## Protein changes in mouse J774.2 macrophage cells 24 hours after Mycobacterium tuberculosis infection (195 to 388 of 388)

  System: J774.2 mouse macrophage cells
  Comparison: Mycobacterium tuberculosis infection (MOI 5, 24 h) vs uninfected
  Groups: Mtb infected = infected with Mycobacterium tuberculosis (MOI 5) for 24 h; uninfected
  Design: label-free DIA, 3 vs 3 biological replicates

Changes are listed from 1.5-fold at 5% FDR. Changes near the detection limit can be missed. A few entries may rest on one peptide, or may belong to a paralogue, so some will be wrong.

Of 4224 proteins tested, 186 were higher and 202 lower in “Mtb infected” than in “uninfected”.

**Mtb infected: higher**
  Acot13; 1.9x, 3/3 agree
  Parp12; 1.9x, 3/3 agree
  Rilpl2; 1.8x, 3/3 agree
  Lonp1; 1.8x, 3/3 agree
  Flna; 1.8x, 3/3 agree
  Xaf1; 1.8x, 3/3 agree
  Dhx58; 1.8x, 3/3 agree
  Tmem106a; 1.8x, 3/3 agree
  Mocos; 1.8x, 3/3 agree
  Cd86; 1.8x, 3/3 agree
  Osbpl8; 1.8x, 3/3 agree
  Dock7; 1.8x, 3/3 agree
  Dcun1d5; 1.8x, 3/3 agree
  Sh3bgrl2; 1.8x, 3/3 agree
  Slc7a1; 1.8x, 3/3 agree
  Helz2; 1.8x, 3/3 agree
  Gabarap; 1.8x, 3/3 agree
  Esf1; 1.8x, 3/3 agree
  Znfx1; 1.7x, 3/3 agree
  Lyz2; 1.7x, 3/3 agree
  Rmdn3; 1.7x, 3/3 agree
  Itm2b; 1.7x, 3/3 agree
  Trex1; 1.7x, 3/3 agree
  Ndufa2; 1.7x, 3/3 agree
  Acot2; 1.7x, 3/3 agree
  Pnpt1; 1.7x, 3/3 agree
  Cat; 1.7x, 3/3 agree
  Nlrp3; 1.7x, 3/3 agree
  Rel; 1.7x, 3/3 agree
  Herpud1; 1.7x, 3/3 agree
  Smg9; 1.7x, 3/3 agree
  Plxna1; 1.7x, 3/3 agree
  Ndufs4; 1.7x, 3/3 agree
  Syne1; 1.7x, 3/3 agree
  Cisd2; 1.7x, 3/3 agree
  Tap2; 1.7x, 3/3 agree
  Sphk2; 1.7x, 3/3 agree
  Parp9; 1.7x, 3/3 agree
  Slc3a2; 1.7x, 3/3 agree
  Esd; 1.7x, 3/3 agree
  Serpinf1; 1.7x, 3/3 agree
  Nfkb2; 1.7x, 3/3 agree
  Rab11fip1; 1.7x, 3/3 agree
  C1qbp; 1.7x, 3/3 agree
  Sp100; 1.7x, 3/3 agree
  Tor3a; 1.6x, 3/3 agree
  Cd36; 1.6x, 3/3 agree
  Slc27a1; 1.6x, 3/3 agree
  Anxa5; 1.6x, 3/3 agree
  Nmi; 1.6x, 3/3 agree
  H2-D1; 1.6x, 3/3 agree
  Ube2l6; 1.6x, 3/3 agree
  Cox17; 1.6x, 3/3 agree
  Slc38a1; 1.6x, 3/3 agree
  Cds2; 1.6x, 3/3 agree
  Sass6; 1.6x, 3/3 agree
  Dhx33; 1.6x, 3/3 agree
  Nfat5; 1.6x, 3/3 agree
  Tapbp; 1.6x, 3/3 agree
  Fcgr2; 1.6x, 3/3 agree
  Gclm; 1.6x, 3/3 agree
  Stx3; 1.6x, 3/3 agree
  G6pdx; 1.6x, 3/3 agree
  Mrps22; 1.6x, 3/3 agree
  Rbm47; 1.6x, 3/3 agree
  Nceh1; 1.6x, 3/3 agree
  Slc1a4; 1.6x, 3/3 agree
  Ndufs7; 1.5x, 3/3 agree
  Psmd10; 1.5x, 3/3 agree
  Mllt11; 1.5x, 3/3 agree
  H2-L; 1.5x, 3/3 agree
  Ndufs5; 1.5x, 3/3 agree
  Gabarapl1; 1.5x, 3/3 agree
  Oga; 1.5x, 3/3 agree
  Soat1; 1.5x, 3/3 agree
  Cebpb; 1.5x, 3/3 agree
  Ndrg1; 1.5x, 3/3 agree
  Ehd1; 1.5x, 3/3 agree
  Gorasp2; 1.5x, 3/3 agree
  Tbcel; 1.5x, 3/3 agree
  Hk2; 1.5x, 3/3 agree
  Dtx3l; 1.5x, 3/3 agree
  Mpeg1; 1.5x, 3/3 agree
  Tmem41b; 1.5x, 3/3 agree
  Canx; 1.5x, 3/3 agree
  Camk2d; 1.5x, 3/3 agree
  Tgoln1/Tgoln2; 1.5x, 3/3 agree
  Dnase2; 1.5x, 3/3 agree
  Apobec3; 1.5x, 3/3 agree

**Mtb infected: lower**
  Lamtor1; 2x, 3/3 agree
  Mlh1; 2x, 3/3 agree
  Smad1; 2x, 3/3 agree
  Lrp1; 1.9x, 3/3 agree
  Spc25; 1.9x, 3/3 agree
  Naga; 1.9x, 3/3 agree
  Kif15; 1.9x, 3/3 agree
  Fnbp1l; 1.9x, 3/3 agree
  Macroh2a1; 1.9x, 3/3 agree
  Abcg1; 1.9x, 3/3 agree
  Palld; 1.9x, 3/3 agree
  Dsn1; 1.9x, 3/3 agree
  Ssna1; 1.9x, 3/3 agree
  H3c1; 1.9x, 3/3 agree
  Pbxip1; 1.9x, 3/3 agree
  Fto; 1.9x, 3/3 agree
  Hells; 1.8x, 3/3 agree
  H2az1/H2az2; 1.8x, 3/3 agree
  Utp15; 1.8x, 3/3 agree
  Golm1; 1.8x, 3/3 agree
  Pld4; 1.8x, 3/3 agree
  Pole; 1.8x, 3/3 agree
  Cpq; 1.8x, 3/3 agree
  Kifc1; 1.8x, 3/3 agree
  Nde1/Ndel1; 1.8x, 3/3 agree
  St3gal5; 1.8x, 3/3 agree
  Lsm6; 1.8x, 3/3 agree
  Rfc3; 1.8x, 3/3 agree
  Trir; 1.8x, 3/3 agree
  H2ac4/H2ac6/H2ac7/…; 1.7x, 3/3 agree
  Cryl1; 1.7x, 3/3 agree
  Fancd2; 1.7x, 3/3 agree
  Hexb; 1.7x, 3/3 agree
  Dlgap5; 1.7x, 3/3 agree
  Tpp1; 1.7x, 3/3 agree
  Ccnd1; 1.7x, 3/3 agree
  Raly; 1.7x, 3/3 agree
  Spi1; 1.7x, 3/3 agree
  Rmnd5a; 1.7x, 3/3 agree
  D8Ertd738e; 1.7x, 3/3 agree
  Nagpa; 1.7x, 3/3 agree
  Fhod1; 1.7x, 3/3 agree
  Rrm1; 1.7x, 3/3 agree
  Unc119; 1.7x, 3/3 agree
  Ecd; 1.6x, 3/3 agree
  Asah1; 1.6x, 3/3 agree
  Tpx2; 1.6x, 3/3 agree
  Gpsm3; 1.6x, 3/3 agree
  Dnase1l1; 1.6x, 3/3 agree
  C3ar1; 1.6x, 3/3 agree
  Itga6; 1.6x, 3/3 agree
  Phf6; 1.6x, 3/3 agree
  Rbm38; 1.6x, 3/3 agree
  Plscr1; 1.6x, 3/3 agree
  Wdhd1; 1.6x, 3/3 agree
  Ormdl1/Ormdl2; 1.6x, 3/3 agree
  Cks1b; 1.6x, 3/3 agree
  Atxn2; 1.6x, 3/3 agree
  Steep1; 1.6x, 3/3 agree
  H2bc7/H2bc3/H2bc12/…; 1.6x, 3/3 agree
  Cdc42se1; 1.6x, 3/3 agree
  Haus7; 1.6x, 3/3 agree
  Lrrc41; 1.6x, 3/3 agree
  Nmral1; 1.6x, 3/3 agree
  Rpusd2; 1.6x, 3/3 agree
  Lamtor5; 1.6x, 3/3 agree
  Dgcr8; 1.6x, 3/3 agree
  Q8K039 Uncharacterized protein KIAA1143 homolog; 1.6x, 3/3 agree
  Baiap2; 1.6x, 3/3 agree
  Orc5; 1.6x, 3/3 agree
  Cnn2; 1.6x, 3/3 agree
  Ptpn18; 1.6x, 3/3 agree
  Timeless; 1.6x, 3/3 agree
  Rgs10; 1.6x, 3/3 agree
  Rybp; 1.6x, 3/3 agree
  Ncapd2; 1.6x, 3/3 agree
  Anapc2; 1.6x, 3/3 agree
  Mfge8; 1.6x, 3/3 agree
  Mnat1; 1.6x, 3/3 agree
  Ctnna1; 1.6x, 3/3 agree
  Cd5; 1.6x, 3/3 agree
  Runx1; 1.5x, 3/3 agree
  Zwilch; 1.5x, 3/3 agree
  Paics; 1.5x, 3/3 agree
  Glb1; 1.5x, 3/3 agree
  Rabl6; 1.5x, 3/3 agree
  Stmn1; 1.5x, 3/3 agree
  Man2b1; 1.5x, 3/3 agree
  Mki67; 1.5x, 3/3 agree
  Rfc2; 1.5x, 3/3 agree
  Dhfr; 1.5x, 3/3 agree
  Manba; 1.5x, 3/3 agree
  Mad2l1; 1.5x, 3/3 agree
  H2ac21; 1.5x, 3/3 agree
  Pola2; 1.5x, 3/3 agree
  Syf2; 1.5x, 3/3 agree
  Lig1; 1.5x, 3/3 agree
  Gabarapl2; 1.5x, 3/3 agree
  Lsp1; 1.5x, 3/3 agree
  Tnfaip8l2; 1.5x, 3/3 agree
  Hip1; 1.5x, 3/3 agree
  Serf2; 1.5x, 3/3 agree
  Rangap1; 1.5x, 3/3 agree
  C1qb; 1.5x, 3/3 agree
  Scpep1; 1.5x, 3/3 agree